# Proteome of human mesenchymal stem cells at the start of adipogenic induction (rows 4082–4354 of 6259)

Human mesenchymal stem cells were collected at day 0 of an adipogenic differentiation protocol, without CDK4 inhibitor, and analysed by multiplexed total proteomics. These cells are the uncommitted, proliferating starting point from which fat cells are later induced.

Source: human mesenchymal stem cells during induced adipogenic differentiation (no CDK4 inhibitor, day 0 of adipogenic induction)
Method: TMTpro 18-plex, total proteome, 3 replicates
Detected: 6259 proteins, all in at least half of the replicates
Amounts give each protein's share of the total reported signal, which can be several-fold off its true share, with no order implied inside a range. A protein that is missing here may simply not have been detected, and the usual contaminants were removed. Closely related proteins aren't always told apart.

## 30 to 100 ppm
AAAS (Aladin)
ABHD14B (Putative protein-lysine deacylase ABHD14B)
ACOT8 (Acyl-coenzyme A thioesterase 8)
ALAS1 (5-aminolevulinate synthase, non-specific, mitochondrial)
ALDH16A1 (Aldehyde dehydrogenase family 16 member A1)
ANGEL2 (Protein angel homolog 2)
ANK3 (Ankyrin-3)
ANKRD26 (Ankyrin repeat domain-containing protein 26)
ANO10 (Anoctamin-10)
AP5Z1 (AP-5 complex subunit zeta-1)
APTX (Aprataxin)
ARID5B (AT-rich interactive domain-containing protein 5B)
ARIH2 (E3 ubiquitin-protein ligase ARIH2)
ARK2N (Protein ARK2N)
ARMC1 (Armadillo repeat-containing protein 1)
ARNT (Aryl hydrocarbon receptor nuclear translocator)
ATAD5 (ATPase family AAA domain-containing protein 5)
ATG5 (Autophagy protein 5)
ATXN7L2 (Ataxin-7-like protein 2)
B3GAT3 (Galactosylgalactosylxylosylprotein 3-beta-glucuronosyltransferase 3)
BBS2 (BBSome complex member BBS2)
BET1 (BET1 homolog)
BLTP1 (Bridge-like lipid transfer protein family member 1)
BNIP1 (Vesicle transport protein SEC20)
BPHL (Serine hydrolase BPHL)
BPNT2 (Golgi-resident adenosine 3',5'-bisphosphate 3'-phosphatase)
BRD1 (Bromodomain-containing protein 1)
BRD3 (Bromodomain-containing protein 3)
BTBD9 (BTB/POZ domain-containing protein 9)
C1orf122 (Uncharacterized protein C1orf122)
CAAP1 (Caspase activity and apoptosis inhibitor 1)
CACNA1H (Voltage-dependent T-type calcium channel subunit alpha-1H)
CAMKK1 (Calcium/calmodulin-dependent protein kinase kinase 1)
CASC3 (Protein CASC3)
CBX8 (Chromobox protein homolog 8)
CCDC18 (Coiled-coil domain-containing protein 18)
CCDC91 (Coiled-coil domain-containing protein 91)
CCZ1B (Vacuolar fusion protein CCZ1 homolog B)
CDC42EP2 (Cdc42 effector protein 2)
CDC42EP4 (Cdc42 effector protein 4)
CENPC (Centromere protein C)
CEP41 (Centrosomal protein of 41 kDa)
CEP85 (Centrosomal protein of 85 kDa)
CEP89 (Centrosomal protein of 89 kDa)
CFAP36 (Cilia- and flagella-associated protein 36)
CHM (Rab proteins geranylgeranyltransferase component A 1)
CHTOP (Chromatin target of PRMT1 protein)
CHUK (Inhibitor of nuclear factor kappa-B kinase subunit alpha)
CIZ1 (Cip1-interacting zinc finger protein)
CKB (Creatine kinase B-type)
CLEC11A (C-type lectin domain family 11 member A)
CNN1 (Calponin-1)
CNNM4 (Metal transporter CNNM4)
CPS1 (Carbamoyl-phosphate synthase [ammonia], mitochondrial)
CPT1A (Carnitine O-palmitoyltransferase 1, liver isoform)
CROT (Peroxisomal carnitine O-octanoyltransferase)
CSNK2A1 (Casein kinase II subunit alpha)
CTDSPL2 (CTD small phosphatase-like protein 2)
CTPS2 (CTP synthase 2)
CYB5R2 (NADH-cytochrome b5 reductase 2)
CYC1 (Cytochrome c1, heme protein, mitochondrial)
CYP20A1 (Cytochrome P450 20A1)
DCAF13 (DDB1- and CUL4-associated factor 13)
DCAF7 (DDB1- and CUL4-associated factor 7)
DCK (Deoxycytidine kinase)
DCXR (L-xylulose reductase)
DHCR7 (7-dehydrocholesterol reductase)
DHX32 (Putative pre-mRNA-splicing factor ATP-dependent RNA helicase DHX32)
DIABLO (Diablo IAP-binding mitochondrial protein)
DIP2C (Disco-interacting protein 2 homolog C)
DNAJA3 (DnaJ homolog subfamily A member 3, mitochondrial)
DSE (Dermatan-sulfate epimerase)
DUT (Deoxyuridine 5'-triphosphate nucleotidohydrolase, mitochondrial)
DVL2 (Segment polarity protein dishevelled homolog DVL-2)
DYM (Dymeclin)
EHMT1 (Histone-lysine N-methyltransferase EHMT1)
EIF4E2 (Eukaryotic translation initiation factor 4E type 2)
ELOF1 (Transcription elongation factor 1 homolog)
EPHX1 (Epoxide hydrolase 1)
ERI3 (ERI1 exoribonuclease 3)
ESS2 (Splicing factor ESS-2 homolog)
F13A1 (Coagulation factor XIII A chain)
FADS3 (Fatty acid desaturase 3)
FARP1 (FERM, ARHGEF and pleckstrin domain-containing protein 1)
FAT4 (Protocadherin Fat 4)
FBH1 (F-box DNA helicase 1)
FBXL4 (F-box/LRR-repeat protein 4)
FDFT1 (Squalene synthase)
FHOD3 (FH1/FH2 domain-containing protein 3)
FOXK1 (Forkhead box protein K1)
FOXK2 (Forkhead box protein K2)
FRMD4B (FERM domain-containing protein 4B)
GANC (Neutral alpha-glucosidase C)
GAPVD1 (GTPase-activating protein and VPS9 domain-containing protein 1)
GLIPR2 (Golgi-associated plant pathogenesis-related protein 1)
GON4L (GON-4-like protein)
GPAM (Glycerol-3-phosphate acyltransferase 1, mitochondrial)
GPATCH4 (G patch domain-containing protein 4)
GPC1 (Glypican-1)
GPN1 (GPN-loop GTPase 1)
GPT2 (Alanine aminotransferase 2)
GTF3C6 (General transcription factor 3C polypeptide 6)
HAGH (Hydroxyacylglutathione hydrolase, mitochondrial)
HDAC10 (Polyamine deacetylase HDAC10)
HDAC4 (Histone deacetylase 4)
HDHD5 (Haloacid dehalogenase-like hydrolase domain-containing 5)
HEBP2 (Heme-binding protein 2)
HEXIM1 (Protein HEXIM1)
HLA-A (HLA class I histocompatibility antigen, A alpha chain)
HLA-C (HLA class I histocompatibility antigen, C alpha chain)
HMG20B (SWI/SNF-related matrix-associated actin-dependent regulator of chromatin subfamily E member 1-related)
HSD17B12 (Very-long-chain 3-oxoacyl-CoA reductase)
HSDL1 (Inactive hydroxysteroid dehydrogenase-like protein 1)
HTRA2 (Serine protease HTRA2, mitochondrial)
HTRA3 (Serine protease HTRA3)
IFT80 (Intraflagellar transport protein 80 homolog)
IGDCC4 (Immunoglobulin superfamily DCC subclass member 4)
IGFBP4 (Insulin-like growth factor-binding protein 4)
INTS4 (Integrator complex subunit 4)
INTS8 (Integrator complex subunit 8)
IPO13 (Importin-13)
IREB2 (Iron-responsive element-binding protein 2)
ITGB3 (Integrin beta-3)
KCT2 (Keratinocyte-associated transmembrane protein 2)
KEAP1 (Kelch-like ECH-associated protein 1)
KHNYN (Protein KHNYN)
KIAA0513 (Uncharacterized protein KIAA0513)
KIN (DNA/RNA-binding protein KIN17)
KTI12 (Protein KTI12 homolog)
LCOR (Ligand-dependent corepressor)
LTBP3 (Latent-transforming growth factor beta-binding protein 3)
LUC7L (Putative RNA-binding protein Luc7-like 1)
LYST (Lysosomal-trafficking regulator)
MACROD1 (ADP-ribose glycohydrolase MACROD1)
MAGED4 (Melanoma-associated antigen D4)
MAN1A2 (Mannosyl-oligosaccharide 1,2-alpha-mannosidase IB)
MANBA (Beta-mannosidase)
MAST2 (Microtubule-associated serine/threonine-protein kinase 2)
MBOAT2 (Membrane-bound glycerophospholipid O-acyltransferase 2)
MBP (Myelin basic protein)
MCUB (Calcium uniporter regulatory subunit MCUb, mitochondrial)
METTL3 (N(6)-adenosine-methyltransferase catalytic subunit METTL3)
MEX3D (RNA-binding protein MEX3D)
MGA (MAX gene-associated protein)
MIB2 (E3 ubiquitin-protein ligase MIB2)
MICOS13 (MICOS complex subunit MIC13)
MIER1 (Mesoderm induction early response protein 1)
MKRN1 (E3 ubiquitin-protein ligase makorin-1)
MLKL (Mixed lineage kinase domain-like protein)
MLLT11 (Protein AF1q)
MON1A (Vacuolar fusion protein MON1 homolog A)
MRM3 (rRNA methyltransferase 3, mitochondrial)
MRPL38 (Large ribosomal subunit protein mL38)
MTA3 (Metastasis-associated protein MTA3)
MTX2 (Metaxin-2)
MVK (Mevalonate kinase)
NADK (NAD kinase)
NAGS (N-acetylglutamate synthase, mitochondrial)
NAP1L4 (Nucleosome assembly protein 1-like 4)
NAXD (ATP-dependent (S)-NAD(P)H-hydrate dehydratase)
NBEAL1 (Neurobeachin-like protein 1)
NCAPG2 (Condensin-2 complex subunit G2)
NCAPH2 (Condensin-2 complex subunit H2)
NDEL1 (Nuclear distribution protein nudE-like 1)
NDRG1 (Protein NDRG1)
NDUFA8 (NADH dehydrogenase [ubiquinone] 1 alpha subcomplex subunit 8)
NDUFAB1 (Acyl carrier protein, mitochondrial)
NDUFS7 (NADH dehydrogenase [ubiquinone] iron-sulfur protein 7, mitochondrial)
NEK1 (Serine/threonine-protein kinase Nek1)
NEURL4 (Neuralized-like protein 4)
NGDN (Neuroguidin)
NISCH (Nischarin)
NLRP1 (NACHT, LRR and PYD domains-containing protein 1)
NLRX1 (NLR family member X1)
NMNAT1 (Nicotinamide/nicotinic acid mononucleotide adenylyltransferase 1)
NOA1 (Nitric oxide-associated protein 1)
NOM1 (Nucleolar MIF4G domain-containing protein 1)
NT5DC1 (5'-nucleotidase domain-containing protein 1)
NUDT5 (ADP-sugar pyrophosphatase)
OGT (UDP-N-acetylglucosamine--peptide N-acetylglucosaminyltransferase 110 kDa subunit)
OSMR (Oncostatin-M-specific receptor subunit beta)
PALS2 (Protein PALS2)
PAPPA (Pappalysin-1)
PDE12 (2',5'-phosphodiesterase 12)
PDRG1 (p53 and DNA damage-regulated protein 1)
PHKA1 (Phosphorylase b kinase regulatory subunit alpha, skeletal muscle isoform)
PHKB (Phosphorylase b kinase regulatory subunit beta)
PNKP (Bifunctional polynucleotide phosphatase/kinase)
PNPLA8 (Calcium-independent phospholipase A2-gamma)
POLDIP3 (Polymerase delta-interacting protein 3)
POLR2J (DNA-directed RNA polymerase II subunit RPB11-a)
POLR2M (DNA-directed RNA polymerase II subunit GRINL1A)
PPP4R3B (Serine/threonine-protein phosphatase 4 regulatory subunit 3B)
PRKAG1 (5'-AMP-activated protein kinase subunit gamma-1)
PRPF18 (Pre-mRNA-splicing factor 18)
PTPRM (Receptor-type tyrosine-protein phosphatase mu)
PYCR3 (Pyrroline-5-carboxylate reductase 3)
RALGAPA1 (Ral GTPase-activating protein subunit alpha-1)
RAPGEF2 (Rap guanine nucleotide exchange factor 2)
RBBP4 (Histone-binding protein RBBP4)
RFC3 (Replication factor C subunit 3)
RHOT1 (Mitochondrial Rho GTPase 1)
RIN3 (Ras and Rab interactor 3)
RNPS1 (RNA-binding protein with serine-rich domain 1)
RPAP1 (RNA polymerase II-associated protein 1)
RPL3L (Ribosomal protein uL3-like)
RPS27 (Small ribosomal subunit protein eS27)
RRP7A (Ribosomal RNA-processing protein 7 homolog A)
RUFY2 (RUN and FYVE domain-containing protein 2)
RXRB (Retinoic acid receptor RXR-beta)
SACM1L (Phosphatidylinositol-3-phosphatase SAC1)
SCAMP3 (Secretory carrier-associated membrane protein 3)
SDF2 (Stromal cell-derived factor 2)
SEC11C (Signal peptidase complex catalytic subunit SEC11C)
SEC22A (Vesicle-trafficking protein SEC22a)
SEC23B (Protein transport protein Sec23B)
SEC61G (Protein transport protein Sec61 subunit gamma)
SECISBP2L (Selenocysteine insertion sequence-binding protein 2-like)
SERPINF1 (Pigment epithelium-derived factor)
SFT2D2 (Vesicle transport protein SFT2B)
SH3BP2 (SH3 domain-binding protein 2)
SIN3B (Paired amphipathic helix protein Sin3b)
SKIC8 (Superkiller complex protein 8)
SLC12A6 (Solute carrier family 12 member 6)
SLC39A14 (Metal cation symporter ZIP14)
SLC7A1 (High affinity cationic amino acid transporter 1)
SMAD5 (Mothers against decapentaplegic homolog 5)
SNCG (Gamma-synuclein)
SNF8 (Vacuolar-sorting protein SNF8)
SNTB1 (Beta-1-syntrophin)
SNX11 (Sorting nexin-11)
SRCAP (Helicase SRCAP)
SREBF2 (Sterol regulatory element-binding protein 2)
SRSF10 (Serine/arginine-rich splicing factor 10)
STXBP4 (Syntaxin-binding protein 4)
SUN1 (SUN domain-containing protein 1)
SURF4 (Surfeit locus protein 4)
SYNJ2BP (Synaptojanin-2-binding protein)
TAB1 (TGF-beta-activated kinase 1 and MAP3K7-binding protein 1)
TANC2 (Protein TANC2)
TAX1BP1 (Tax1-binding protein 1)
TGFBR3 (Transforming growth factor beta receptor type 3)
THY1 (Thy-1 membrane glycoprotein)
TIMM21 (Mitochondrial import inner membrane translocase subunit Tim21)
TMED4 (Transmembrane emp24 domain-containing protein 4)
TMED5 (Transmembrane emp24 domain-containing protein 5)
TMEM126A (Transmembrane protein 126A)
TMEM128 (Transmembrane protein 128)
TMOD2 (Tropomodulin-2)
TNFAIP3 (Tumor necrosis factor alpha-induced protein 3)
TNIP1 (TNFAIP3-interacting protein 1)
TP53RK (EKC/KEOPS complex subunit TP53RK)
TRA2A (Transformer-2 protein homolog alpha)
TRAF1 (TNF receptor-associated factor 1)
TSC22D4 (TSC22 domain family protein 4)
TSKU (Tsukushi)
TTC4 (Tetratricopeptide repeat protein 4)
TUSC3 (Dolichyl-diphosphooligosaccharide--protein glycosyltransferase subunit TUSC3)
TXNDC12 (Thioredoxin domain-containing protein 12)
UBE2D1 (Ubiquitin-conjugating enzyme E2 D1)
UBXN8 (UBX domain-containing protein 8)
UPF3B (Regulator of nonsense transcripts 3B)
UPRT (Uracil phosphoribosyltransferase homolog)
UVRAG (UV radiation resistance-associated gene protein)
VPS26C (Vacuolar protein sorting-associated protein 26C)
VPS33B (Vacuolar protein sorting-associated protein 33B)
VPS51 (Vacuolar protein sorting-associated protein 51 homolog)
WDR91 (WD repeat-containing protein 91)
WNT5A (Protein Wnt-5a)
ZC3HC1 (Zinc finger C3HC-type protein 1)
ZNF592 (Zinc finger protein 592)
ZNF618 (Zinc finger protein 618)
ZNF644 (Zinc finger protein 644)